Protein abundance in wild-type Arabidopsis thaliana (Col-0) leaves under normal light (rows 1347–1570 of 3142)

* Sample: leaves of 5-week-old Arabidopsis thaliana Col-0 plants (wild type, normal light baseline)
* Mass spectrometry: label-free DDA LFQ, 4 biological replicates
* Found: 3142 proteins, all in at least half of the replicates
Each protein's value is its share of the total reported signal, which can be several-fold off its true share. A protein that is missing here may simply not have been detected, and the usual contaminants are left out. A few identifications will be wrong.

At1g21670 ((thale cress) hypothetical protein): 46 ppm; PYD1 (Dihydropyrimidine dehydrogenase (NADP(+)), chloroplastic): 45 ppm; BGLU42 (Beta-glucosidase 42): 45 ppm; UGT74B1 (UDP-glycosyltransferase 74B1): 45 ppm; BXL4 (Beta-D-xylosidase 4): 45 ppm; At5g64380 (fructose-bisphosphatase): 45 ppm; EMB2369 (Leucine--tRNA ligase, chloroplastic/mitochondrial): 45 ppm; At5g14590 (Isocitrate dehydrogenase [NADP], chloroplastic/mitochondrial): 45 ppm; CYP28 (Peptidyl-prolyl cis-trans isomerase CYP28, chloroplastic): 45 ppm; PEX11D (Peroxisomal membrane protein 11D): 45 ppm; GRF10 (14-3-3-like protein GF14 epsilon): 45 ppm; AXS2 (UDP-D-apiose/UDP-D-xylose synthase 2): 45 ppm; LSMT-L ([Fructose-bisphosphate aldolase]-lysine N-methyltransferase, chloroplastic): 45 ppm; At1g01800 (NAD(P)-binding Rossmann-fold superfamily protein): 45 ppm; MLP43 (MLP-like protein 43): 45 ppm; At4g33760 (Aspartate--tRNA ligase, chloroplastic/mitochondrial): 45 ppm; LTA3 (Dihydrolipoyllysine-residue acetyltransferase component 1 of pyruvate dehydrogenase complex, mitochondrial): 45 ppm; PCK1 (Phosphoenolpyruvate carboxykinase (ATP) 1): 45 ppm.
At3g44620 (acid phosphatase): 44 ppm; CYP97A3 (Protein LUTEIN DEFICIENT 5, chloroplastic): 44 ppm; DPE1 (4-alpha-glucanotransferase DPE1, chloroplastic/amyloplastic): 44 ppm; PAE11 (Pectin acetylesterase 11): 44 ppm, detected in 3 of 4; UGT72B1 (UDP-glycosyltransferase 72B1): 44 ppm; ILA (Protein ILITYHIA): 44 ppm; CML13 (Probable calcium-binding protein CML13): 44 ppm; APR2 (5'-adenylylsulfate reductase 2, chloroplastic): 44 ppm; MMT1 (Methionine S-methyltransferase): 44 ppm; RPL13D (Large ribosomal subunit protein eL13x): 43 ppm; RPS25B (Small ribosomal subunit protein eS25y): 43 ppm, detected in 3 of 4; At2g34930 (Disease resistance family protein / LRR family protein): 43 ppm, detected in 2 of 4; LHCA6 (Photosystem I chlorophyll a/b-binding protein 6, chloroplastic): 43 ppm; AT5G56350: 43 ppm; At5g14120 ((thale cress) hypothetical protein): 43 ppm; RPS26C (Small ribosomal subunit protein eS26x): 43 ppm; PAF1 (Proteasome subunit alpha type-1-A): 43 ppm; ndhM (NAD(P)H-quinone oxidoreductase subunit M, chloroplastic): 43 ppm.
At2g18110 (Elongation factor 1-delta 2): 43 ppm; AT5G43960: 43 ppm; PBD2 (Proteasome subunit beta type-2-B): 43 ppm; VAMP721/VAMP722/VAMP725/… (Vesicle-associated membrane protein 721): 43 ppm; At5g03900 (Uncharacterized protein At5g03900, chloroplastic): 43 ppm; At1g77060 (Carboxyvinyl-carboxyphosphonate phosphorylmutase, chloroplastic): 43 ppm; ATP1 (Probable pterin-4-alpha-carbinolamine dehydratase, chloroplastic): 43 ppm; MUR1 (GDP-mannose 4,6 dehydratase 2): 43 ppm; At5g66470 (GTPase ERA-like, chloroplastic): 43 ppm; PUR2 (Phosphoribosylamine--glycine ligase, chloroplastic): 43 ppm; PTAC10 (Protein PLASTID TRANSCRIPTIONALLY ACTIVE 10): 43 ppm; ECR (Very-long-chain enoyl-CoA reductase): 43 ppm; ALDH7B4 (Aldehyde dehydrogenase family 7 member B4): 43 ppm; VDAC4 (Mitochondrial outer membrane protein porin 4): 43 ppm, detected in 3 of 4; ndhF (NAD(P)H-quinone oxidoreductase subunit 5, chloroplastic): 42 ppm; At4g28780 (GDSL esterase/lipase At4g28780): 42 ppm; VPS35B (Vacuolar protein sorting-associated protein 35B): 42 ppm, detected in 3 of 4; FZL (Probable transmembrane GTPase FZO-like, chloroplastic): 42 ppm.
FAH (Fumarylacetoacetase): 42 ppm; At3g26720 (Alpha-mannosidase At3g26720): 42 ppm; HP30-1 (Chloroplastic import inner membrane translocase subunit HP30-1): 42 ppm; OEP64 (Outer envelope protein 64, chloroplastic): 42 ppm; At5g11560 (ER membrane protein complex subunit 1): 42 ppm; NDC1 (Alternative NAD(P)H-ubiquinone oxidoreductase C1, chloroplastic/mitochondrial): 42 ppm; BGAL6 (Beta-galactosidase 6): 42 ppm; RPN3A (26S proteasome non-ATPase regulatory subunit 3 homolog A): 42 ppm; At5g23890 (AT5G23890 protein): 41 ppm; At1g62020 (Coatomer subunit alpha-1): 41 ppm; STN8 (Serine/threonine-protein kinase STN8, chloroplastic): 41 ppm; BCAT5 (Branched-chain-amino-acid aminotransferase 5, chloroplastic): 41 ppm; OVA1 (Methionine--tRNA ligase, chloroplastic/mitochondrial): 41 ppm; STN7 (Serine/threonine-protein kinase STN7, chloroplastic): 41 ppm; BIP2 (Heat shock 70 kDa protein BIP2): 41 ppm; At1g22410 (Phospho-2-dehydro-3-deoxyheptonate aldolase): 41 ppm; BCCP1 (Biotin carboxyl carrier protein of acetyl-CoA carboxylase 1, chloroplastic): 41 ppm; AT1G48620: 41 ppm.
PFP-BETA1 (Pyrophosphate--fructose 6-phosphate 1-phosphotransferase subunit beta 1): 41 ppm; RPS3C (Small ribosomal subunit protein uS3x): 41 ppm; HSP70-17 (Heat shock 70 kDa protein 17): 41 ppm; FKBP20-2 (Peptidyl-prolyl cis-trans isomerase FKBP20-2, chloroplastic): 41 ppm; KAS2 (3-oxoacyl-[acyl-carrier-protein] synthase II, chloroplastic): 41 ppm; At4g12830 (AT4g12830/T20K18_180): 41 ppm; At1g80030 (AT1G80030 protein): 41 ppm; TOL1 (TOM1-like protein 1): 41 ppm; RAD23D (Ubiquitin receptor RAD23d): 40 ppm; FPS1 (Farnesyl pyrophosphate synthase 1, mitochondrial): 40 ppm; REC3 (Protein REDUCED CHLOROPLAST COVERAGE 3): 40 ppm, detected in 3 of 4; LAP2 (Leucine aminopeptidase 2, chloroplastic): 40 ppm; At5g46070 (Uncharacterized protein At5g46070): 40 ppm; UBC9/UBC10/UBC8/… (SUMO-conjugating enzyme UBC9): 40 ppm; FAP3 (Fatty-acid-binding protein 3, chloroplastic): 40 ppm; PAA1 (Proteasome subunit alpha type-6-A): 40 ppm; At5g10160 (3-hydroxyacyl-[acyl-carrier-protein] dehydratase): 40 ppm; MDAR4 (Monodehydroascorbate reductase 4, peroxisomal): 40 ppm.
At3g02880 (Probable inactive receptor kinase At3g02880): 40 ppm; rpoC2 (DNA-directed RNA polymerase subunit beta''): 40 ppm; At2g26340 (Expressed protein): 39 ppm; At1g60710 (Probable aldo-keto reductase 4): 39 ppm; HIR2 (Hypersensitive-induced response protein 2): 39 ppm; GLY3 (Persulfide dioxygenase ETHE1 homolog, mitochondrial): 39 ppm; At4g31140 (Glucan endo-1,3-beta-glucosidase 5): 39 ppm; GRXS17 (Monothiol glutaredoxin-S17): 39 ppm; CM1 (Chorismate mutase 1, chloroplastic): 39 ppm; At1g60000 (AT1G60000 protein): 39 ppm; At1g50450 (Saccharopine dehydrogenase NADP binding domain-containing protein): 39 ppm; AGO1 (Protein argonaute 1): 39 ppm; At5g48960 (HAD-superfamily hydrolase, subfamily IG, 5'-nucleotidase): 39 ppm; 4CL1 (4-coumarate--CoA ligase 1): 39 ppm; At2g30695 (peptidylprolyl isomerase): 39 ppm; At2g43945 (Cysteine sulfinate desulfinase/cysteine desulfurase and related enzymes): 39 ppm; At4g29590 (S-adenosyl-L-methionine-dependent methyltransferases superfamily protein): 39 ppm; AT2G26740: 39 ppm.
HSP70-15 (Heat shock 70 kDa protein 15): 39 ppm; DRP3A (Dynamin-related protein 3A): 39 ppm; RPL14A (Large ribosomal subunit protein eL14z): 39 ppm; PURA1 (Transcription factor Pur-alpha 1): 39 ppm; AT4G17140: 38 ppm, detected in 2 of 4; At5g46580 (Pentatricopeptide repeat-containing protein At5g46580, chloroplastic): 38 ppm; At2g17340 (Damage-control phosphatase At2g17340): 38 ppm; SDR1 ((+)-neomenthol dehydrogenase): 38 ppm; ACA8 (Calcium-transporting ATPase 8, plasma membrane-type): 38 ppm; OASC (Cysteine synthase, mitochondrial): 38 ppm; IF3-4 (Translation initiation factor IF3-4, chloroplastic): 38 ppm; At5g62140 (Uncharacterized protein At5g62140): 38 ppm; PHOS32 (Universal stress protein PHOS32): 38 ppm; CLC2 (Clathrin light chain 2): 38 ppm; NFS2 (Cysteine desulfurase 1, chloroplastic): 38 ppm; SDH5 (Succinate dehydrogenase subunit 5, mitochondrial): 38 ppm; At1g55450 (S-adenosyl-L-methionine-dependent methyltransferases superfamily protein): 38 ppm; DEK4 (DEK domain-containing chromatin-associated protein 4): 38 ppm.
At3g28270 (UPF0496 protein At3g28270): 37 ppm; OVA4 (Tryptophan--tRNA ligase, chloroplastic/mitochondrial): 37 ppm; SAMC1 (S-adenosylmethionine carrier 1, chloroplastic/mitochondrial): 37 ppm; ACP4 (Acyl carrier protein 4, chloroplastic): 37 ppm; ndhD (NAD(P)H-quinone oxidoreductase chain 4, chloroplastic): 37 ppm; CYP83A1 (Cytochrome P450 83A1): 37 ppm; ABC1K8 (Protein ACTIVITY OF BC1 COMPLEX KINASE 8, chloroplastic): 37 ppm; At5g44500 (Small nuclear ribonucleoprotein-associated protein): 37 ppm; DJA6 (Chaperone protein dnaJ A6, chloroplastic): 37 ppm; CER2 (Protein ECERIFERUM 2): 37 ppm; GGT1 (Glutathione hydrolase 1): 37 ppm; STIC2 (Nucleoid-associated protein At2g24020, chloroplastic): 37 ppm; At5g64460 (Phosphoglycerate mutase-like protein 1): 37 ppm; STR10 (Rhodanese-like domain-containing protein 10): 37 ppm; At3g07670 (Rubisco methyltransferase family protein): 37 ppm; At1g33600 (Leucine-rich repeat (LRR) family protein): 37 ppm; At5g17530 (phosphoglucomutase (alpha-D-glucose-1,6-bisphosphate-dependent)): 36 ppm; At1g11930 (Pyridoxal phosphate homeostasis protein): 36 ppm.
RABD2C (Ras-related protein RABD2c): 36 ppm; APP1 (Aminopeptidase P1): 36 ppm; BXL7 (Probable beta-D-xylosidase 7): 36 ppm; VEP1 (3-oxo-Delta(4,5)-steroid 5-beta-reductase): 36 ppm; At3g11780 (MD-2-related lipid recognition domain-containing protein / ML domain-containing protein): 36 ppm; At1g02990 (CWZF3/5/7 THD domain-containing protein): 36 ppm, detected in 3 of 4; ABC1K1 (Protein ACTIVITY OF BC1 COMPLEX KINASE 1, chloroplastic): 36 ppm; ATTI6 (Defensin-like protein 197): 36 ppm; AT3G27160: 36 ppm; AT5G08540: 36 ppm; SEC24A (Protein transport protein SEC24 A): 36 ppm; FLAP1 (FLUCTUATING-LIGHT-ACCLIMATION protein 1, chloroplastic): 36 ppm; DEGP8 (Protease Do-like 8, chloroplastic): 36 ppm; DDI1 (Protein DNA-DAMAGE INDUCIBLE 1): 36 ppm; ATAB2 (Protein TAB2 homolog, chloroplastic): 36 ppm; ABCF4 (ABC transporter F family member 4): 36 ppm; SDH6 (Succinate dehydrogenase subunit 6, mitochondrial): 36 ppm; BSD2 (Protein BUNDLE SHEATH DEFECTIVE 2, chloroplastic): 36 ppm.
FTRA2 (Ferredoxin-thioredoxin reductase subunit A2, chloroplastic): 36 ppm; H2B/At3g46030 (Histone H2B.6): 36 ppm; GSTU13 (Glutathione S-transferase U13): 36 ppm; PIP (Proline iminopeptidase): 36 ppm; PTAC6 (PLASTID TRANSCRIPTIONALLY ACTIVE protein 6, chloroplastic): 36 ppm; At3g62360 (Uncharacterized protein At3g62360): 36 ppm; AT4G39960: 36 ppm; RTNLB3 (Reticulon-like protein B3): 36 ppm; WHY1 (Single-stranded DNA-binding protein WHY1, chloroplastic): 36 ppm; At3g04600 (Tryptophan--tRNA ligase, cytoplasmic): 35 ppm; At1g26850 (Probable methyltransferase PMT2): 35 ppm; ISA3 (Isoamylase 3, chloroplastic): 35 ppm; ndhS (NAD(P)H-quinone oxidoreductase subunit S, chloroplastic): 35 ppm, detected in 3 of 4; HP30-2 (Chloroplastic import inner membrane translocase subunit HP30-2): 35 ppm; STR16 (Thiosulfate sulfurtransferase 16, chloroplastic): 35 ppm; SCPL12 (Serine carboxypeptidase-like 12): 35 ppm; GASA1 (Gibberellin-regulated protein 1): 35 ppm; At2g04520 (Eukaryotic translation initiation factor 4C): 35 ppm.
At2g35830 (AT2G35830 protein): 35 ppm; RPS17B (Small ribosomal subunit protein eS17y): 35 ppm; SSU3 (3-isopropylmalate dehydratase small subunit 3): 34 ppm; At5g22580 (Stress-response A/B barrel domain-containing protein At5g22580): 34 ppm; LGALDH (L-galactose dehydrogenase): 34 ppm; At1g52670 ((thale cress) hypothetical protein): 34 ppm; At3g20790 (NAD(P)-binding Rossmann-fold superfamily protein): 34 ppm; ACC1 (Acetyl-CoA carboxylase 1): 34 ppm, detected in 3 of 4; MSRB2 (Peptide methionine sulfoxide reductase B2, chloroplastic): 34 ppm; AT3G04260: 34 ppm; At5g48220 (indole-3-glycerol-phosphate synthase): 34 ppm; CLPT1 (ATP-dependent Clp protease ATP-binding subunit CLPT1, chloroplastic): 34 ppm; OPR1 (12-oxophytodienoate reductase 1): 34 ppm; RPT2 (Root phototropism protein 2): 34 ppm; ASA1 (Anthranilate synthase alpha subunit 1, chloroplastic): 34 ppm; At3g28220 (AT3g28220/T19D11_3): 34 ppm; At5g20140 ((thale cress) hypothetical protein): 34 ppm; ACR12 (ACT domain-containing protein ACR12): 34 ppm.
GLN1-3 (Glutamine synthetase cytosolic isozyme 1-3): 34 ppm; At1g50380 (Prolyl endopeptidase): 34 ppm; RPP3B (Large ribosomal subunit protein P3y): 34 ppm; APG (GDSL esterase/lipase APG): 34 ppm; rpoA (DNA-directed RNA polymerase subunit alpha): 33 ppm; At5g22880 (Histone H2B.10): 33 ppm; UGT71B1 (UDP-glycosyltransferase 71B1): 33 ppm; At5g19370 (Rhodanese-like/PpiC domain-containing protein 12, chloroplastic): 33 ppm; TPS7 (Probable alpha,alpha-trehalose-phosphate synthase [UDP-forming] 7): 33 ppm; SDH2-1/SDH2-2 (Succinate dehydrogenase [ubiquinone] iron-sulfur subunit 1, mitochondrial): 33 ppm; NSP5 (Thiohydroximate-O-sulfate sulfur/sulfate-lyase (nitrile-forming) NSP5): 33 ppm; HEXO1 (Beta-hexosaminidase 1): 33 ppm; EIF4B2 (Eukaryotic translation initiation factor 4B2): 33 ppm; CSP2 (Cold shock protein 2): 33 ppm; GGR (Heterodimeric geranylgeranyl pyrophosphate synthase small subunit, chloroplastic): 33 ppm, detected in 3 of 4; IMDH2 (3-isopropylmalate dehydrogenase 2, chloroplastic): 33 ppm; PBE1 (Proteasome subunit beta type-5-A): 33 ppm; AT5G14030: 33 ppm.
LYSA2 (Diaminopimelate decarboxylase 2, chloroplastic): 33 ppm; PFP-BETA2 (Pyrophosphate--fructose 6-phosphate 1-phosphotransferase subunit beta 2): 33 ppm; PME46 (Probable pectinesterase/pectinesterase inhibitor 46): 33 ppm, detected in 2 of 4; ECA1/ECA4 (Calcium-transporting ATPase 1, endoplasmic reticulum-type): 33 ppm; CAS1 (Cycloartenol synthase): 33 ppm; SCPL49 (Serine carboxypeptidase-like 49): 32 ppm, detected in 3 of 4; FAD7 (sn-2 acyl-lipid omega-3 desaturase (ferredoxin), chloroplastic): 32 ppm; RPL10AB (Large ribosomal subunit protein uL1y): 32 ppm.